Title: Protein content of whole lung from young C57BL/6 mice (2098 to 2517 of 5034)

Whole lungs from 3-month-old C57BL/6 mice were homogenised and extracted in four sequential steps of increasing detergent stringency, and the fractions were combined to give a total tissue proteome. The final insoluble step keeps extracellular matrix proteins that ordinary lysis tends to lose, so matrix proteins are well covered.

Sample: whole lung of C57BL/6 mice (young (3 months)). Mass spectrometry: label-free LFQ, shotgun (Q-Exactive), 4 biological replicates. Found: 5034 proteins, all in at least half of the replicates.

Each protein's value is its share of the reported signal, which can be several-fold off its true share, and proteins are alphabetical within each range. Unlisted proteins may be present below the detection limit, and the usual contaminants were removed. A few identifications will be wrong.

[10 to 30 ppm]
ATP-binding cassette sub-family C member 3 (Abcc3); Arf-GAP with coiled-coil, ANK repeat and PH domain-containing protein 2 (Acap2); Acyl-coenzyme A thioesterase 1 (Acot1); Low molecular weight phosphotyrosine protein phosphatase (Acp1); Disintegrin and metalloproteinase domain-containing protein 10 (Adam10); Activity-dependent neuroprotector homeobox protein (Adnp); Mitochondrial inner membrane m-AAA protease component AFG3L2 (Afg3l2); Protein argonaute-2 (Ago2); Allograft inflammatory factor 1 (Aif1); Aminoacyl tRNA synthase complex-interacting multifunctional protein 2 (Aimp2); AH receptor-interacting protein (Aip); A-kinase anchor protein 13 (Akap13); A-kinase anchor protein 8 (Akap8); A kinase anchor protein 9 (Akap9); Aflatoxin B1 aldehyde reductase member 2 (Akr7a2); Succinate-semialdehyde dehydrogenase, mitochondrial (Aldh5a1); AMP deaminase 3 (Ampd3); Rabankyrin-5 (Ankfy1); Serine/threonine-protein phosphatase 6 regulatory ankyrin repeat subunit B (Ankrd44); Anoctamin-6 (Ano6); Acidic leucine-rich nuclear phosphoprotein 32 family member E (Anp32e).
Methylthioribulose-1-phosphate dehydratase (Apip); Rho GTPase-activating protein 17 (Arhgap17); Rho GTPase-activating protein 29 (Arhgap29); Rho guanine nucleotide exchange factor 17 (Arhgef17); Rho guanine nucleotide exchange factor 18 (Arhgef18); ADP-ribosylation factor-like protein 3 (Arl3); Actin-related protein 2/3 complex subunit 5-like protein (Arpc5l); Ecto-ADP-ribosyltransferase 4 (Art4); Set1/Ash2 histone methyltransferase complex subunit ASH2 (Ash2l); Argininosuccinate lyase (Asl); ATPase family AAA domain-containing protein 3A (Atad3a); Plasma membrane calcium-transporting ATPase 4 (Atp2b4); V-type proton ATPase subunit C 1 (Atp6v1c1); V-type proton ATPase subunit D (Atp6v1d); V-type proton ATPase subunit H (Atp6v1h); Methylglutaconyl-CoA hydratase, mitochondrial (Auh); BAG family molecular chaperone regulator 1 (Bag1); Protein bicaudal D homolog 2 (Bicd2); Bisphosphoglycerate mutase (Bpgm); Bromodomain PHD finger transcription factor (Bptf); Basigin (Bsg).
Voltage-dependent R-type calcium channel subunit alpha-1E (Cacna1e); Multifunctional protein CAD (Cad); Calcium/calmodulin-dependent protein kinase type II subunit gamma (Camk2g); Coiled-coil domain-containing protein 68 (Ccdc68); Coiled-coil domain-containing protein 90B, mitochondrial (Ccdc90b); ADP-ribosyl cyclase/cyclic ADP-ribose hydrolase 1 (Cd38); Pre-mRNA-processing factor 17 (Cdc40); Cdc42 effector protein 4 (Cdc42ep4); CUGBP Elav-like family member 1 (Celf1); CUGBP Elav-like family member 2 (Celf2); Mitochondrial intermembrane space import and assembly protein 40 (Chchd4); MICOS complex subunit Mic25 (Chchd6); Chitinase-3-like protein 1 (Chi3l1); Calcineurin B homologous protein 1 (Chp1); Cold-inducible RNA-binding protein (Cirbp); CDGSH iron-sulfur domain-containing protein 2 (Cisd2); UMP-CMP kinase 2, mitochondrial (Cmpk2); CCR4-NOT transcription complex subunit 1 (Cnot1); Protein cordon-bleu (Cobl); Cordon-bleu protein-like 1 (Cobll1); Collagen alpha-1(XV) chain (Col15a1).
Collagen alpha-2(V) chain (Col5a2); Collagen alpha-6(VI) chain (Col6a6); Collagen alpha-1(VIII) chain (Col8a1); Collectin-12 (Colec12); Coatomer subunit gamma-2 (Copg2); COP9 signalosome complex subunit 5 (Cops5); Coatomer subunit zeta-1 (Copz1); Cytochrome c oxidase subunit 6A2, mitochondrial (Cox6a2); Copine-1 (Cpne1); Crooked neck-like protein 1 (Crnkl1); Lambda-crystallin homolog (Cryl1); Quinone oxidoreductase (Cryz); Cysteine sulfinic acid decarboxylase (Csad); Cold shock domain-containing protein E1 (Csde1); Tyrosine-protein kinase CSK (Csk); Casein kinase I isoform epsilon (Csnk1e); Chondroitin sulfate proteoglycan 4 (Cspg4); Cystatin-C (Cst3); RNA polymerase-associated protein CTR9 homolog (Ctr9); Lysosomal protective protein (Ctsa); Cathepsin Z (Ctsz).
Cullin-3 (Cul3); Protein CutA (Cuta); NADPH oxidase 2 (Cybb); Cytoglobin (Cygb); Cytochrome P450 20A1 (Cyp20a1); Cytochrome P450 (Cyp2d22); CYFIP-related Rac1 interactor A (Cyria); Death-associated protein kinase 1 (Dapk1); Protein DDI1 homolog 2 (Ddi2); ATP-dependent RNA helicase DDX42 (Ddx42); DENN domain-containing protein 2B (Dennd2b); Dehydrogenase/reductase SDR family member 7B (Dhrs7b); Death-inducer obliterator 1 (Dido1); Exosome complex exonuclease RRP44 (Dis3); DNA (cytosine-5)-methyltransferase 1 (Dnmt1); Dedicator of cytokinesis protein 1 (Dock1); Dedicator of cytokinesis protein 4 (Dock4); Dedicator of cytokinesis protein 8 (Dock8); Zinc finger protein ubi-d4 (Dpf2); Protein dpy-30 homolog (Dpy30); Protein Dr1 (Dr1).
E3 ubiquitin-protein ligase DTX3L (Dtx3l); Dysferlin (Dysf); Enoyl-CoA delta isomerase 2 (Eci2); Endothelial differentiation-related factor 1 (Edf1); EF-hand domain-containing protein 1 (Efhc1); Eukaryotic translation initiation factor 1A, X-chromosomal (Eif1ax); Eukaryotic translation initiation factor 2A (Eif2a); Eukaryotic translation initiation factor 5B (Eif5b); Zinc phosphodiesterase ELAC protein 2 (Elac2); Very long chain fatty acid elongase 1 (Elovl1); Echinoderm microtubule-associated protein-like 1 (Eml1); Endoglin (Eng); Transcription and mRNA export factor ENY2 (Eny2); Band 4.1-like protein 1 (Epb41l1); Epidermal growth factor receptor kinase substrate 8 (Eps8); ELKS/Rab6-interacting/CAST family member 1 (Erc1); Endoplasmic reticulum-Golgi intermediate compartment protein 1 (Ergic1); RNA-binding protein EWS (Ewsr1); Exocyst complex component 2 (Exoc2); Exosome complex component 10 (Exosc10); Fumarylacetoacetase (Fah).
Fibulin-2 (Fbln2); Ferrochelatase, mitochondrial (Fech); Flap endonuclease 1 (Fen1); Forkhead-associated domain-containing protein 1 (Fhad1); Pre-mRNA 3'-end-processing factor FIP1 (Fip1l1); FK506-binding protein 15 (Fkbp15); Peptidyl-prolyl cis-trans isomerase FKBP8 (Fkbp8); Formin-like protein 1 (Fmnl1); Formin-like protein 2 (Fmnl2); Fragile X messenger ribonucleoprotein 1 (Fmr1); Protein furry homolog (Fry); Far upstream element-binding protein 1 (Fubp1); FUN14 domain-containing protein 2 (Fundc2); UAP56-interacting factor (Fyttd1); Transcriptional repressor p66 alpha (Gatad2a); 1,4-alpha-glucan-branching enzyme (Gbe1); Guanylate-binding protein 7 (Gbp7); ADP-ribosylation factor-binding protein GGA1 (Gga1); PDZ domain-containing protein GIPC2 (Gipc2); Glutaredoxin-1 (Glrx); Glutamine synthetase (Glul).
GMP synthase [glutamine-hydrolyzing] (Gmps); Guanine nucleotide-binding protein subunit beta-4 (Gnb4); Guanine nucleotide-binding protein G(I)/G(S)/G(O) subunit gamma-T2 (Gngt2); Dihydroxyacetone phosphate acyltransferase (Gnpat); Glucosamine-6-phosphate deaminase 1 (Gnpda1); Golgin subfamily A member 3 (Golga3); Golgi reassembly-stacking protein 2 (Gorasp2); Glypican-4 (Gpc4); Glycerol-3-phosphate dehydrogenase 1-like protein (Gpd1l); Glyoxylate reductase/hydroxypyruvate reductase (Grhpr); Glycogen synthase kinase-3 beta (Gsk3b); Glutathione S-transferase Mu 5 (Gstm5); Glutathione S-transferase theta-2 (Gstt2); Glutathione S-transferase theta-3 (Gstt3); General transcription factor 3C polypeptide 4 (Gtf3c4); GTP-binding protein 4 (Gtpbp4); Granzyme A (Gzma); H-2 class II histocompatibility antigen, A beta chain (H2-Ab1); Histone H2B type 2-E (H2bc21); Beta-hexosaminidase subunit alpha (Hexa); Hepatocyte growth factor-regulated tyrosine kinase substrate (Hgs).
High mobility group protein B3 (Hmgb3); Non-histone chromosomal protein HMG-14 (Hmgn1); Heparan sulfate 2-O-sulfotransferase 1 (Hs2st1); Hydroxysteroid dehydrogenase-like protein 2 (Hsdl2); 17S U2 SnRNP complex component HTATSF1 (Htatsf1); Serine protease HTRA2, mitochondrial (Htra2); Hyaluronidase-2 (Hyal2); Isoamyl acetate-hydrolyzing esterase 1 homolog (Iah1); Isopentenyl-diphosphate Delta-isomerase 1 (Idi1); Interferon-induced 35 kDa protein homolog (Ifi35); Immunoglobulin-binding protein 1 (Igbp1); Interferon-inducible GTPase 1 (Iigp1); Inosine-5'-monophosphate dehydrogenase 2 (Impdh2); Integrator complex subunit 11 (Ints11); Integrator complex subunit 7 (Ints7); Integrator complex subunit 9 (Ints9); Immunity-related GTPase family M protein 1 (Irgm1); Immunity-related GTPase family M protein 2 (Irgm2); Integrin alpha-2 (Itga2); Integrin alpha-M (Itgam); Tyrosine-protein kinase JAK1 (Jak1).
Kinesin-like protein KIF3B (Kif3b); Mast/stem cell growth factor receptor Kit (Kit); Importin subunit alpha-5 (Kpna1); Serine beta-lactamase-like protein LACTB, mitochondrial (Lactb); Endoribonuclease LACTB2 (Lactb2); Ragulator complex protein LAMTOR1 (Lamtor1); Ragulator complex protein LAMTOR2 (Lamtor2); Ragulator complex protein LAMTOR5 (Lamtor5); LanC-like protein 2 (Lancl2); LIM domain-containing protein 2 (Limd2); LIM and cysteine-rich domains protein 1 (Lmcd1); Protein-lysine 6-oxidase (Lox); Lipoprotein lipase (Lpl); Leucine-rich repeat and calponin homology domain-containing protein 1 (Lrch1); Leucine-rich repeat-containing protein 17 (Lrrc17); Volume-regulated anion channel subunit LRRC8C (Lrrc8c); U6 snRNA-associated Sm-like protein LSm4 (Lsm4); Luc7-like protein 3 (Luc7l3); Acyl-protein thioesterase 2 (Lypla2); Lymphatic vessel endothelial hyaluronic acid receptor 1 (Lyve1); Lysozyme C-2 (Lyz2).
Leucine zipper transcription factor-like protein 1 (Lztfl1); ADP-ribose glycohydrolase MACROD1 (Macrod1); Microtubule-associated protein 1B (Map1b); Mitogen-activated protein kinase 14 (Mapk14); MAP/microtubule affinity-regulating kinase 3 (Mark3); S-adenosylmethionine synthase isoform type-2 (Mat2a); Malignant T-cell-amplified sequence 1 (Mcts1); Calcium uptake protein 1, mitochondrial (Micu1); Motile sperm domain-containing protein 2 (Mospd2); Metastasis-associated protein MTA1 (Mta1); Mitochondrial carrier homolog 1 (Mtch1); Myosin-binding protein C, slow-type (Mybpc1); N-alpha-acetyltransferase 15, NatA auxiliary subunit (Naa15); NADH dehydrogenase [ubiquinone] 1 alpha subcomplex subunit 3 (Ndufa3); NADH dehydrogenase [ubiquinone] 1 beta subcomplex subunit 5, mitochondrial (Ndufb5); NADH dehydrogenase [ubiquinone] 1 beta subcomplex subunit 6 (Ndufb6); NADH dehydrogenase [ubiquinone] 1 beta subcomplex subunit 7 (Ndufb7); NADH dehydrogenase [ubiquinone] 1 beta subcomplex subunit 8, mitochondrial (Ndufb8); NADH dehydrogenase [ubiquinone] iron-sulfur protein 8, mitochondrial (Ndufs8); Neurofilament heavy polypeptide (Nefh); Neurofilament light polypeptide (Nefl).
Neurofilament medium polypeptide (Nefm); Negative elongation factor E (Nelfe); Nuclear factor 1 (Nfix); Nuclear factor NF-kappa-B p105 subunit (Nfkb1); Protein NipSnap homolog 1 (Nipsnap1); Protein NipSnap homolog 3B (Nipsnap3b); N-myc-interactor (Nmi); Nucleolar and coiled-body phosphoprotein 1 (Nolc1); BOS complex subunit NOMO1 (Nomo1); Probable aminopeptidase NPEPL1 (Npepl1); 5'(3')-deoxyribonucleotidase, cytosolic type (Nt5c); Netrin-1 (Ntn1); Numb-like protein (Numbl); Nuclear pore complex protein Nup160 (Nup160); Nucleoporin NUP35 (Nup35); Nucleoporin Nup37 (Nup37); Nucleoporin p58/p45 (Nup58); UDP-N-acetylglucosamine--peptide N-acetylglucosaminyltransferase 110 kDa subunit (Ogt); OTU domain-containing protein 7B (Otud7b); Ig heavy chain V region AC38 205.12 (P06330); Prolyl 4-hydroxylase subunit alpha-1 (P4ha1).
Protein kinase C and casein kinase II substrate protein 3 (Pacsin3); RNA polymerase II-associated factor 1 homolog (Paf1); Phosphoprotein associated with glycosphingolipid-enriched microdomains 1 (Pag1); Palmdelphin (Palmd); Partitioning defective 3 homolog (Pard3); Partitioning defective 3 homolog B (Pard3b); Protein mono-ADP-ribosyltransferase PARP3 (Parp3); Pterin-4-alpha-carbinolamine dehydratase 2 (Pcbd2); Proliferating cell nuclear antigen (Pcna); PEST proteolytic signal-containing nuclear protein (Pcnp); Choline-phosphate cytidylyltransferase A (Pcyt1a); Programmed cell death protein 4 (Pdcd4); Programmed cell death protein 5 (Pdcd5); Pyruvate dehydrogenase protein X component, mitochondrial (Pdhx); PDZ domain-containing protein 11 (Pdzd11); Peroxisomal biogenesis factor 19 (Pex19); Prefoldin subunit 1 (Pfdn1); Prefoldin subunit 5 (Pfdn5); ATP-dependent 6-phosphofructokinase, muscle type (Pfkm); ATP-dependent 6-phosphofructokinase, platelet type (Pfkp); Phosphoacetylglucosamine mutase (Pgm3).
PHD finger-like domain-containing protein 5A (Phf5a); PH-interacting protein (Phip); Phosphoinositide 3-kinase regulatory subunit 4 (Pik3r4); Phosphatidylinositol 5-phosphate 4-kinase type-2 alpha (Pip4k2a); Pirin (Pir); Presequence protease, mitochondrial (Pitrm1); Phospholipase A-2-activating protein (Plaa); Phospholipase B-like 1 (Plbd1); 1-phosphatidylinositol 4,5-bisphosphate phosphodiesterase delta-1 (Plcd1); Pleckstrin (Plek); Pleckstrin homology domain containing, family A member 7 (Plekha7); Plexin-B2 (Plxnb2); Bifunctional polynucleotide phosphatase/kinase (Pnkp); POC1 centriolar protein homolog A (Poc1a); Protein O-glucosyltransferase 3 (Poglut3); DNA-directed RNA polymerase II subunit RPB3 (Polr2c); DNA-directed RNA polymerases I, II, and III subunit RPABC1 (Polr2e); DNA-directed RNA polymerase II subunit RPB7 (Polr2g); Peptidyl-prolyl cis-trans isomerase C (Ppic); Peptidyl-prolyl cis-trans isomerase E (Ppie); Peptidyl-prolyl cis-trans isomerase H (Ppih).
Peptidyl-prolyl cis-trans isomerase-like 1 (Ppil1); Protein phosphatase 1 regulatory subunit 14A (Ppp1r14a); Serine/threonine-protein phosphatase 2A 56 kDa regulatory subunit alpha isoform (Ppp2r5a); Guanine nucleotide-exchange factor SEC12 (Preb); 5'-AMP-activated protein kinase catalytic subunit alpha-1 (Prkaa1); 5'-AMP-activated protein kinase subunit beta-1 (Prkab1); cAMP-dependent protein kinase type II-beta regulatory subunit (Prkar2b); Pre-mRNA-splicing factor 38B (Prpf38b); Ribose-phosphate pyrophosphokinase 1 (Prps1); Phosphoribosyl pyrophosphate synthase-associated protein 1 (Prpsap1); Peroxiredoxin-like 2A (Prxl2a); Proteasome subunit beta type-10 (Psmb10); Proteasome subunit beta type-3 (Psmb3); Proteasome subunit beta type-5 (Psmb5); Proteasome subunit beta type-7 (Psmb7); 26S proteasome non-ATPase regulatory subunit 5 (Psmd5); 26S proteasome non-ATPase regulatory subunit 9 (Psmd9); Tyrosine-protein phosphatase non-receptor type 1 (Ptpn1); Tyrosine-protein phosphatase non-receptor type 21 (Ptpn21); Receptor-type tyrosine-protein phosphatase mu (Ptprm); Peptidyl-tRNA hydrolase 2, mitochondrial (Ptrh2).
Uncharacterized protein C6orf132 homolog (Q91Z58); Ras-related protein Rab-13 (Rab13); Ras-related protein Rab-5A (Rab5a); Ras-related protein Rab-5B (Rab5b); Ras-related protein Rab-8B (Rab8b); UV excision repair protein RAD23 homolog B (Rad23b); Pre-mRNA-splicing factor RBM22 (Rbm22); RNA binding motif protein, X-linked-like-1 (Rbmxl1); RalBP1-associated Eps domain-containing protein 1 (Reps1); GTP-binding protein Rheb (Rheb); Regulator of microtubule dynamics protein 1 (Rmdn1); Large ribosomal subunit protein uL30-like 1 (Rpl7l1); Scaffold attachment factor B2 (Safb2); SR-related CTD-associated factor 11 (Scaf11); SR-related and CTD-associated factor 4 (Scaf4); Secretory carrier-associated membrane protein 1 (Scamp1); Stromal cell-derived factor 2 (Sdf2); Protein transport protein Sec23A (Sec23a); Protein transport protein Sec23B (Sec23b); SEC23-interacting protein (Sec23ip); Protein transport protein Sec61 subunit gamma (Sec61g).
Translocation protein SEC63 homolog (Sec63); Protein sel-1 homolog 1 (Sel1l); Semaphorin-3E (Sema3e); Selenide, water dikinase 1 (Sephs1); Alpha-2-antiplasmin (Serpinf2); Splicing factor 3B subunit 6 (Sf3b6); Serine hydroxymethyltransferase, mitochondrial (Shmt2); Shootin-1 (Shtn1); NAD-dependent protein deacetylase sirtuin-7 (Sirt7); Small acidic protein (Smap); SWI/SNF-related matrix-associated actin-dependent regulator of chromatin subfamily A member 4 (Smarca4); SWI/SNF-related matrix-associated actin-dependent regulator of chromatin subfamily B member 1 (Smarcb1); Alpha-synuclein (Snca); U2 small nuclear ribonucleoprotein B'' (Snrpb2); Alpha-1-syntrophin (Snta1); Sorting nexin-12 (Snx12); Sorting nexin-33 (Snx33); SPARC-like protein 1 (Sparcl1); Signal recognition particle subunit SRP68 (Srp68); Signal recognition particle 9 kDa protein (Srp9); Signal recognition particle receptor subunit alpha (Srpra).
Serine/arginine-rich splicing factor 9 (Srsf9); Single-stranded DNA-binding protein, mitochondrial (Ssbp1); Signal transducing adapter molecule 1 (Stam); Sulfotransferase 1 family member D1 (Sult1d1); Sushi, von Willebrand factor type A, EGF and pentraxin domain-containing protein 1 (Svep1); Nesprin-3 (Syne3); Synaptophysin-like protein 1 (Sypl1); Transforming acidic coiled-coil-containing protein 1 (Tacc1); Antigen peptide transporter 1 (Tap1); Antigen peptide transporter 2 (Tap2); Tapasin (Tapbp); Threonine--tRNA ligase 1, cytoplasmic (Tars1); Telomeric repeat-binding factor 2 (Terf2); Testin (Tes); Thrombomodulin (Thbd); THO complex subunit 1 (Thoc1); Thimet oligopeptidase (Thop1); TIP41-like protein (Tiprl); Transmembrane 9 superfamily member 3 (Tm9sf3); Transmembrane emp24 domain-containing protein 4 (Tmed4); Cell cycle control protein 50A (Tmem30a).
Tropomodulin-4 (Tmod4); Protein disulfide-isomerase TMX3 (Tmx3); Toll-interacting protein (Tollip); Mitochondrial import receptor subunit TOM22 homolog (Tomm22); TP53-binding protein 1 (Tp53bp1); Tripeptidyl-peptidase 2 (Tpp2); Transformer-2 protein homolog alpha (Tra2a); Tripartite motif-containing protein 16 (Trim16); Triobp; E3 ubiquitin-protein ligase TRIP12 (Trip12); Short transient receptor potential channel 6 (Trpc6); Transformation/transcription domain-associated protein (Trrap); Translin-associated protein X (Tsnax); Tetratricopeptide repeat protein 38 (Ttc38); Tubulin alpha-1C chain (Tuba1c); Tubulin beta-1 chain (Tubb1); Thioredoxin reductase 2, mitochondrial (Txnrd2); NEDD8-activating enzyme E1 catalytic subunit (Uba3); Ubiquitin-conjugating enzyme E2 D3 (Ube2d3/Ube2d2); Ubiquilin-1 (Ubqln1); Ubiquilin-2 (Ubqln2).
Mitochondrial brown fat uncoupling protein 1 (Ucp1); E3 UFM1-protein ligase 1 (Ufl1); UDP-glucuronosyltransferase 1A6 (Ugt1a6/Ugt1a9/Ugt1a2/…); Protein unc-45 homolog A (Unc45a); USP6 N-terminal-like protein (Usp6nl); Vascular cell adhesion protein 1 (Vcam1); Vacuolar protein sorting-associated protein 45 (Vps45); Visinin-like protein 1 (Vsnl1); von Willebrand factor A domain-containing protein 1 (Vwa1); WW domain-binding protein 11 (Wbp11); pre-mRNA 3' end processing protein WDR33 (Wdr33); WD repeat-containing protein 48 (Wdr48); Serine/threonine-protein kinase WNK1 (Wnk1); Pre-mRNA-splicing factor SYF1 (Xab2); DNA repair protein complementing XP-C cells homolog (Xpc); Synaptobrevin homolog YKT6 (Ykt6); YLP motif-containing protein 1 (Ylpm1); Zinc finger CCCH domain-containing protein 11A (Zc3h11a); Zinc finger MYND domain-containing protein 11 (Zmynd11); BUB3-interacting and GLEBS motif-containing protein ZNF207 (Znf207); DBIRD complex subunit ZNF326 (Znf326).